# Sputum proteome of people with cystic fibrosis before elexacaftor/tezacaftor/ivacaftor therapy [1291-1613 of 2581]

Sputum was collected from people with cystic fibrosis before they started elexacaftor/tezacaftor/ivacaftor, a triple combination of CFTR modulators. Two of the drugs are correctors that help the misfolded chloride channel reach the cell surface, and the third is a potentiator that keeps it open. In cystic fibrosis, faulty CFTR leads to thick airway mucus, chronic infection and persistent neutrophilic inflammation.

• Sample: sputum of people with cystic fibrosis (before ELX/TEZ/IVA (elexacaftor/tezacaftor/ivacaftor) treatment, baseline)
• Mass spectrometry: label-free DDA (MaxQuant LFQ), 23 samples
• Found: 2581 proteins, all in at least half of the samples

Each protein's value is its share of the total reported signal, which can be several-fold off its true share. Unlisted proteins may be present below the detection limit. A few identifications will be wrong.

gene	name	share (ppm)	detected in
ASL	Argininosuccinate lyase	36	23/23
AP1M1	AP-1 complex subunit mu-1	36	23/23
IGLV1-40	Immunoglobulin lambda variable 1-40	36	19/23
RPS19	Small ribosomal subunit protein eS19	35	20/23
SLC5A8	Sodium-coupled monocarboxylate transporter 1	35	22/23
LSM6	U6 snRNA-associated Sm-like protein LSm6	35	23/23
H2AZ2/H2AZ1	Histone H2A.V	35	14/23
ANP32B	Acidic leucine-rich nuclear phosphoprotein 32 family member B	35	20/23
PAFAH1B2	Platelet-activating factor acetylhydrolase IB subunit alpha2	35	22/23
FPGT	Fucose-1-phosphate guanylyltransferase	35	14/23
GPCPD1	Glycerophosphocholine phosphodiesterase GPCPD1	35	18/23
LASP1	LIM and SH3 domain protein 1	35	21/23
NDUFA10	NADH dehydrogenase [ubiquinone] 1 alpha subcomplex subunit 10, mitochondrial	35	23/23
STAT6	Signal transducer and activator of transcription 6	35	23/23
KBTBD11	Kelch repeat and BTB domain-containing protein 11	35	21/23
ELOB	Elongin-B	35	23/23
PSMD3	26S proteasome non-ATPase regulatory subunit 3	35	22/23
LCP2	Lymphocyte cytosolic protein 2	35	21/23
IGHV3-43D/IGHV3-9	Immunoglobulin heavy variable 3-43D	34	22/23
ERBIN	Erbin	34	22/23
RPS10	Small ribosomal subunit protein eS10	34	19/23
HNRNPL	Heterogeneous nuclear ribonucleoprotein L	34	23/23
PPL	Periplakin	34	23/23
FDPS	Farnesyl pyrophosphate synthase	34	23/23
EIF2S1	Eukaryotic translation initiation factor 2 subunit 1	34	22/23
SLC36A1	Proton-coupled amino acid transporter 1	34	22/23
ATP6V1C1	V-type proton ATPase subunit C 1	34	22/23
LAP3	Cytosol aminopeptidase	34	23/23
ECHS1	Enoyl-CoA hydratase, mitochondrial	34	23/23
WAS	Actin nucleation-promoting factor WAS	34	22/23
ANP32A	Acidic leucine-rich nuclear phosphoprotein 32 family member A	34	22/23
PEF1	Peflin	34	23/23
MGST1	Microsomal glutathione S-transferase 1	34	21/23
PSCA	Prostate stem cell antigen	34	19/23
RAB24	Ras-related protein Rab-24	34	23/23
FAHD1	Oxaloacetate tautomerase FAHD1, mitochondrial	34	23/23
UBA5	Ubiquitin-like modifier-activating enzyme 5	34	22/23
SORL1	Sortilin-related receptor	34	23/23
PPA1	Inorganic pyrophosphatase	34	23/23
PYGB	Glycogen phosphorylase, brain form	34	23/23
CLCA4	Calcium-activated chloride channel regulator 4	34	18/23
SLC25A20	Mitochondrial carnitine/acylcarnitine carrier protein	34	22/23
GAK	Cyclin-G-associated kinase	33	23/23
HLA-DRB1	HLA class II histocompatibility antigen, DRB1 beta chain	33	20/23
HSPH1	Heat shock protein 105 kDa	33	22/23
HRG	Histidine-rich glycoprotein	33	20/23
PARP4	Protein mono-ADP-ribosyltransferase PARP4	33	23/23
RTCA	RNA 3'-terminal phosphate cyclase	33	22/23
VPS35L	VPS35 endosomal protein-sorting factor-like	33	23/23
CES1	Liver carboxylesterase 1	33	23/23
ACAP2	Arf-GAP with coiled-coil, ANK repeat and PH domain-containing protein 2	33	20/23
ALDH3A2	Aldehyde dehydrogenase family 3 member A2	33	22/23
PSMF1	Proteasome inhibitor PI31 subunit	33	23/23
HACD3	Very-long-chain (3R)-3-hydroxyacyl-CoA dehydratase 3	33	22/23
PARP9	Protein mono-ADP-ribosyltransferase PARP9	33	19/23
HMGB2	High mobility group protein B2	33	22/23
AP3B1	AP-3 complex subunit beta-1	33	23/23
RPL10A	Large ribosomal subunit protein uL1	33	22/23
STK26	Serine/threonine-protein kinase 26	33	22/23
MX2	Interferon-induced GTP-binding protein Mx2	33	21/23
SERPINB4	Serpin B4	33	13/23
IARS1	Isoleucine--tRNA ligase, cytoplasmic	33	23/23
MYG1	MYG1 exonuclease	33	23/23
PRKAG1	5'-AMP-activated protein kinase subunit gamma-1	33	22/23
DPP3	Dipeptidyl peptidase 3	33	23/23
RAB13	Ras-related protein Rab-13	33	19/23
RPS6KA3	Ribosomal protein S6 kinase alpha-3	33	22/23
SELENOF	Selenoprotein F	33	14/23
NDUFS8	NADH dehydrogenase [ubiquinone] iron-sulfur protein 8, mitochondrial	33	18/23
LAMTOR1	Ragulator complex protein LAMTOR1	32	23/23
ARSB	Arylsulfatase B	32	23/23
AMPD2	AMP deaminase 2	32	19/23
SLC25A1	Tricarboxylate transport protein, mitochondrial	32	21/23
NUP93	Nuclear pore complex protein Nup93	32	21/23
SPPL2A	Signal peptide peptidase-like 2A	32	22/23
POR	NADPH--cytochrome P450 reductase	32	23/23
PSMD8	26S proteasome non-ATPase regulatory subunit 8	32	23/23
UFD1	Ubiquitin recognition factor in ER-associated degradation protein 1	32	22/23
CD44	CD44 antigen	32	21/23
PIGT	GPI-anchor transamidase component PIGT	32	22/23
AK3	GTP:AMP phosphotransferase AK3, mitochondrial	32	23/23
TPP1	Tripeptidyl-peptidase 1	32	22/23
USO1	General vesicular transport factor p115	32	22/23
NDUFA8	NADH dehydrogenase [ubiquinone] 1 alpha subcomplex subunit 8	32	23/23
NAP1L4	Nucleosome assembly protein 1-like 4	32	23/23
OTULINL	Inactive ubiquitin thioesterase OTULINL	31	22/23
ADH7	All-trans-retinol dehydrogenase [NAD(+)] ADH7	31	23/23
GPX4	Phospholipid hydroperoxide glutathione peroxidase GPX4	31	18/23
LPCAT3	Lysophospholipid acyltransferase 5	31	21/23
MANBA	Beta-mannosidase	31	23/23
YWHAG	14-3-3 protein gamma	31	18/23
CCT5	T-complex protein 1 subunit epsilon	31	23/23
NDUFV2	NADH dehydrogenase [ubiquinone] flavoprotein 2, mitochondrial	31	23/23
PAFAH1B1	Platelet-activating factor acetylhydrolase IB subunit beta	31	23/23
TPD52L2	Tumor protein D54	31	22/23
ST13/ST13P5/ST13P4	Hsc70-interacting protein	31	23/23
ARRDC1	Arrestin domain-containing protein 1	31	23/23
NANS	N-acetylneuraminate-9-phosphate synthase	31	22/23
RARS1	Arginine--tRNA ligase, cytoplasmic	31	23/23
AP1G1	AP-1 complex subunit gamma-1	31	23/23
ELP4	Elongator complex protein 4	31	12/23
UFC1	Ubiquitin-fold modifier-conjugating enzyme 1	31	23/23
NUP210	Nuclear pore membrane glycoprotein 210	31	23/23
CPOX	Oxygen-dependent coproporphyrinogen-III oxidase, mitochondrial	31	22/23
SARS1	Serine--tRNA ligase, cytoplasmic	30	23/23
PLD1	Phospholipase D1	30	21/23
TRIP12	E3 ubiquitin-protein ligase TRIP12	30	21/23
PLXNC1	Plexin-C1	30	22/23
SCFD1	Sec1 family domain-containing protein 1	30	21/23
DIAPH2	Protein diaphanous homolog 2	30	18/23
PPP1R3D	Protein phosphatase 1 regulatory subunit 3D	30	20/23
HK1	Hexokinase-1	30	23/23
TBC1D15	TBC1 domain family member 15	30	21/23
RBBP4	Histone-binding protein RBBP4	30	22/23
NUP155	Nuclear pore complex protein Nup155	30	23/23
RPL6	Large ribosomal subunit protein eL6	30	22/23
ATP5F1D	ATP synthase F(1) complex subunit delta, mitochondrial	30	20/23
MYO18A	Unconventional myosin-XVIIIa	30	22/23
TM9SF3	Transmembrane 9 superfamily member 3	30	23/23
ACBD3	Golgi resident protein GCP60	30	21/23
DNAJC5	DnaJ homolog subfamily C member 5	30	20/23
IARS2	Isoleucine--tRNA ligase, mitochondrial	29	23/23
CHID1	Chitinase domain-containing protein 1	29	23/23
IL16	Pro-interleukin-16	29	22/23
ECI1	Enoyl-CoA delta isomerase 1, mitochondrial	29	20/23
SH3BGRL3	SH3 domain-binding glutamic acid-rich-like protein 3	29	23/23
ASAP1	Arf-GAP with SH3 domain, ANK repeat and PH domain-containing protein 1	29	23/23
IPO5	Importin-5	29	21/23
NDUFA5	NADH dehydrogenase [ubiquinone] 1 alpha subcomplex subunit 5	29	20/23
PPIP5K2	Inositol hexakisphosphate and diphosphoinositol-pentakisphosphate kinase 2	29	21/23
FNTA	Protein farnesyltransferase/geranylgeranyltransferase type-1 subunit alpha	29	22/23
TECR	Very-long-chain enoyl-CoA reductase	29	23/23
ELOVL1	Very long chain fatty acid elongase 1	29	22/23
CKB	Creatine kinase B-type	29	20/23
ELOC	Elongin-C	29	21/23
RPA1	Replication protein A 70 kDa DNA-binding subunit	29	22/23
DOCK5	Dedicator of cytokinesis protein 5	29	22/23
FKBP1A	Peptidyl-prolyl cis-trans isomerase FKBP1A	29	14/23
UBA6	Ubiquitin-like modifier-activating enzyme 6	29	22/23
SLC25A13	Electrogenic aspartate/glutamate antiporter SLC25A13, mitochondrial	29	23/23
RTN1	Reticulon-1	29	22/23
EIF3C/EIF3CL	Eukaryotic translation initiation factor 3 subunit C	29	23/23
ATL2	Atlastin-2	29	19/23
HP1BP3	Heterochromatin protein 1-binding protein 3	29	20/23
TP53I3	Quinone oxidoreductase PIG3	29	23/23
CDK3	Cyclin-dependent kinase 3	28	15/23
CYC1	Cytochrome c1, heme protein, mitochondrial	28	19/23
RABL6	Rab-like protein 6	28	19/23
DARS2	Aspartate--tRNA ligase, mitochondrial	28	22/23
DNAJC3	DnaJ homolog subfamily C member 3	28	23/23
SUCLA2	Succinate--CoA ligase [ADP-forming] subunit beta, mitochondrial	28	23/23
GALNT3	Polypeptide N-acetylgalactosaminyltransferase 3	28	23/23
ITGAL	Integrin alpha-L	28	23/23
PRPSAP1	Phosphoribosyl pyrophosphate synthase-associated protein 1	28	22/23
TOP2B	DNA topoisomerase 2-beta	28	21/23
PPP1CB	Serine/threonine-protein phosphatase PP1-beta catalytic subunit	28	22/23
FKBP5	Peptidyl-prolyl cis-trans isomerase FKBP5	28	17/23
PACSIN2	Protein kinase C and casein kinase substrate in neurons protein 2	28	23/23
MEMO1	Protein MEMO1	28	22/23
HSPA4L	Heat shock 70 kDa protein 4L	28	22/23
EIF4H	Eukaryotic translation initiation factor 4H	28	23/23
OSBPL8	Oxysterol-binding protein-related protein 8	28	23/23
KPNA4	Importin subunit alpha-3	28	20/23
RASSF5	Ras association domain-containing protein 5	28	19/23
ABCD3	ATP-binding cassette sub-family D member 3	28	22/23
MAGOH	Protein mago nashi homolog	27	21/23
UBA7	Ubiquitin-like modifier-activating enzyme 7	27	23/23
ADK	Adenosine kinase	27	22/23
CNPY2	Protein canopy homolog 2	27	21/23
ACTR1B	Beta-centractin	27	22/23
PEAK3	Protein PEAK3	27	22/23
HINT2	Adenosine 5'-monophosphoramidase HINT2	27	20/23
UBE2M	NEDD8-conjugating enzyme Ubc12	27	21/23
UQCRB	Cytochrome b-c1 complex subunit 7	27	20/23
FCGR1A/FCGR1BP	High affinity immunoglobulin gamma Fc receptor I	27	22/23
ARL1	ADP-ribosylation factor-like protein 1	27	22/23
PKN1	Serine/threonine-protein kinase N1	27	21/23
TRAPPC4	Trafficking protein particle complex subunit 4	27	19/23
HBD	Hemoglobin subunit delta	27	20/23
ADSL	Adenylosuccinate lyase	27	22/23
RELA	Transcription factor p65	27	21/23
C1QC	Complement C1q subcomponent subunit C	27	18/23
AGL	Glycogen debranching enzyme	27	23/23
SERPINB9	Serpin B9	27	22/23
HCFC1	Host cell factor 1	27	22/23
RPS12	Small ribosomal subunit protein eS12	27	23/23
SERPINB2	Plasminogen activator inhibitor 2	27	23/23
XPOT	Exportin-T	27	23/23
RPL18	Large ribosomal subunit protein eL18	27	19/23
S100A16	Protein S100-A16	27	23/23
RRAGA/RRAGB	Ras-related GTP-binding protein A	27	18/23
SLC3A2	Amino acid transporter heavy chain SLC3A2	26	21/23
EXOC2	Exocyst complex component 2	26	22/23
TMEM63A	Mechanosensitive cation channel TMEM63A	26	22/23
ATP2A2	Sarcoplasmic/endoplasmic reticulum calcium ATPase 2	26	23/23
CNP	2',3'-cyclic-nucleotide 3'-phosphodiesterase	26	23/23
DNAJB11	DnaJ homolog subfamily B member 11	26	22/23
TPM4	Tropomyosin alpha-4 chain	26	21/23
SLC17A5	Sialin	26	23/23
GRHPR	Glyoxylate reductase/hydroxypyruvate reductase	26	23/23
PTPN1	Tyrosine-protein phosphatase non-receptor type 1	26	23/23
KNG1	Kininogen-1	26	19/23
ATP6V1E1	V-type proton ATPase subunit E 1	26	22/23
ELMOD2	ELMO domain-containing protein 2	26	20/23
TGM2	Protein-glutamine gamma-glutamyltransferase 2	26	21/23
APOC1	Apolipoprotein C-I	26	18/23
NDUFA11	NADH dehydrogenase [ubiquinone] 1 alpha subcomplex subunit 11	26	19/23
AGTPBP1	Cytosolic carboxypeptidase 1	26	22/23
PPA2	Inorganic pyrophosphatase 2, mitochondrial	26	22/23
PSMD1	26S proteasome non-ATPase regulatory subunit 1	26	20/23
USP14	Ubiquitin carboxyl-terminal hydrolase 14	26	18/23
JAML	Junctional adhesion molecule-like	26	22/23
DDX6	Probable ATP-dependent RNA helicase DDX6	26	22/23
NEK7	Serine/threonine-protein kinase Nek7	26	21/23
USP15	Ubiquitin carboxyl-terminal hydrolase 15	26	20/23
COLGALT1	Procollagen galactosyltransferase 1	26	23/23
VPS26C	Vacuolar protein sorting-associated protein 26C	26	22/23
SIAE	Sialate O-acetylesterase	26	21/23
TICAM2/TMED7	TIR domain-containing adapter molecule 2	26	18/23
GFUS	GDP-L-fucose synthase	26	22/23
ADGRE5	Adhesion G protein-coupled receptor E5	26	21/23
RASGRP2	RAS guanyl-releasing protein 2	26	21/23
PRPF8	Pre-mRNA-processing-splicing factor 8	26	23/23
VARS1	Valine--tRNA ligase	25	23/23
S100A14	Protein S100-A14	25	21/23
BAX	Apoptosis regulator BAX	25	23/23
MMS19	MMS19 nucleotide excision repair protein homolog	25	19/23
TMX3	Protein disulfide-isomerase TMX3	25	22/23
SND1	Staphylococcal nuclease domain-containing protein 1	25	23/23
ADA2	Adenosine deaminase 2	25	21/23
USP7	Ubiquitin carboxyl-terminal hydrolase 7	25	21/23
EIF6	Eukaryotic translation initiation factor 6	25	15/23
CR1	Complement receptor type 1	25	23/23
SEPTIN5	Septin-5	25	22/23
P4HA1	Prolyl 4-hydroxylase subunit alpha-1	25	15/23
DCPS	m7GpppX diphosphatase	25	22/23
PPP6C	Serine/threonine-protein phosphatase 6 catalytic subunit	25	23/23
WASHC5	WASH complex subunit 5	25	23/23
EIF3L	Eukaryotic translation initiation factor 3 subunit L	25	23/23
ADAR	Double-stranded RNA-specific adenosine deaminase	25	20/23
SNX18	Sorting nexin-18	25	18/23
GAA	Lysosomal alpha-glucosidase	25	22/23
TFCP2	Alpha-globin transcription factor CP2	25	17/23
DYNLT1	Dynein light chain Tctex-type 1	25	20/23
PRMT1	Protein arginine N-methyltransferase 1	25	21/23
SIGLEC5	Sialic acid-binding Ig-like lectin 5	25	22/23
DNASE2	Deoxyribonuclease-2-alpha	25	20/23
SSBP1	Single-stranded DNA-binding protein, mitochondrial	25	20/23
IGHV3-38	Probable non-functional immunoglobulin heavy variable 3-38	25	18/23
NFKB1	Nuclear factor NF-kappa-B p105 subunit	25	23/23
RAPGEF6/RAPGEF2	Rap guanine nucleotide exchange factor 6	24	19/23
KRAS	GTPase KRas	24	20/23
ADRM1	Proteasomal ubiquitin receptor ADRM1	24	21/23
CDIPT	CDP-diacylglycerol--inositol 3-phosphatidyltransferase	24	22/23
RAB33B	Ras-related protein Rab-33B	24	21/23
DNAH5	Dynein axonemal heavy chain 5	24	22/23
CAMKK2	Calcium/calmodulin-dependent protein kinase kinase 2	24	18/23
CLIC6	Chloride intracellular channel protein 6	24	23/23
ETFDH	Electron transfer flavoprotein-ubiquinone oxidoreductase, mitochondrial	24	21/23
RPL14	Large ribosomal subunit protein eL14	24	21/23
INPP5D	Phosphatidylinositol 3,4,5-trisphosphate 5-phosphatase 1	24	23/23
GALNT7	N-acetylgalactosaminyltransferase 7	24	22/23
DERA	Deoxyribose-phosphate aldolase	24	23/23
RER1	Protein RER1	24	18/23
MANF	Mesencephalic astrocyte-derived neurotrophic factor	24	21/23
FYB1	FYN-binding protein 1	24	22/23
PBXIP1	Pre-B-cell leukemia transcription factor-interacting protein 1	24	20/23
SRP9	Signal recognition particle 9 kDa protein	24	20/23
SRSF7	Serine/arginine-rich splicing factor 7	24	21/23
IGKV1-8/IGKV1-9	Immunoglobulin kappa variable 1-8	24	20/23
RPS4X	Small ribosomal subunit protein eS4, X isoform	24	22/23
ADD3	Gamma-adducin	24	23/23
PIP4P1	Type 1 phosphatidylinositol 4,5-bisphosphate 4-phosphatase	24	15/23
HDGF	Hepatoma-derived growth factor	24	23/23
RPL4	Large ribosomal subunit protein uL4	24	21/23
RALGAPA2	Ral GTPase-activating protein subunit alpha-2	24	23/23
LRCH3	DISP complex protein LRCH3	24	15/23
QARS1	Glutamine--tRNA ligase	23	23/23
PHGDH	D-3-phosphoglycerate dehydrogenase	23	21/23
DEK	Protein DEK	23	21/23
SAMM50	Sorting and assembly machinery component 50 homolog	23	22/23
MAPK3	Mitogen-activated protein kinase 3	23	22/23
VPS16	Vacuolar protein sorting-associated protein 16 homolog	23	18/23
HELZ2	3'-5' exoribonuclease HELZ2	23	21/23
GMPPA	Mannose-1-phosphate guanylyltransferase regulatory subunit alpha	23	23/23
KRT3	Keratin, type II cytoskeletal 3	23	18/23
CBX3	Chromobox protein homolog 3	23	21/23
AP3M1	AP-3 complex subunit mu-1	23	23/23
TOMM40	Mitochondrial import receptor subunit TOM40 homolog	23	19/23
PSD4	PH and SEC7 domain-containing protein 4	23	21/23
HGS	Hepatocyte growth factor-regulated tyrosine kinase substrate	23	23/23
CYB5R4	Cytochrome b5 reductase 4	23	23/23
GMPR2	GMP reductase 2	23	21/23
CASP8	Caspase-8	23	20/23
CBR1	Carbonyl reductase [NADPH] 1	23	22/23
DHCR7	7-dehydrocholesterol reductase	23	23/23
NSUN2	RNA cytosine C(5)-methyltransferase NSUN2	23	19/23
IDH3A	Isocitrate dehydrogenase [NAD] subunit alpha, mitochondrial	23	23/23
ISOC1	Isochorismatase domain-containing protein 1	23	21/23
RRAGC/RRAGD	Ras-related GTP-binding protein C	23	22/23
TM9SF2	Transmembrane 9 superfamily member 2	23	19/23
SORD	Sorbitol dehydrogenase	23	23/23
DYNLRB1/DYNLRB2	Dynein light chain roadblock-type 1	23	15/23
LAMTOR2	Ragulator complex protein LAMTOR2	22	13/23
RPA3	Replication protein A 14 kDa subunit	22	23/23
MTPN	Myotrophin	22	18/23
UFL1	E3 UFM1-protein ligase 1	22	22/23
BLVRB	Flavin reductase (NADPH)	22	23/23
MAPKAPK2	MAP kinase-activated protein kinase 2	22	17/23
DNAJA2	DnaJ homolog subfamily A member 2	22	21/23
LXN	Latexin	22	21/23
MAGT1	Dolichyl-diphosphooligosaccharide--protein glycosyltransferase subunit MAGT1	22	22/23
SEC24C	Protein transport protein Sec24C	22	23/23
NDUFA13	NADH dehydrogenase [ubiquinone] 1 alpha subcomplex subunit 13	22	22/23
PSPC1	Paraspeckle component 1	22	18/23
LPCAT1	Lysophosphatidylcholine acyltransferase 1	22	23/23
DNPEP	Aspartyl aminopeptidase	22	21/23
RB1	Retinoblastoma-associated protein	22	12/23
RSU1	Ras suppressor protein 1	22	21/23
PSMC1	26S proteasome regulatory subunit 4	22	23/23
LSP1	Lymphocyte-specific protein 1	22	21/23
NRBP1	Nuclear receptor-binding protein	22	23/23
GALNT1	Polypeptide N-acetylgalactosaminyltransferase 1	22	22/23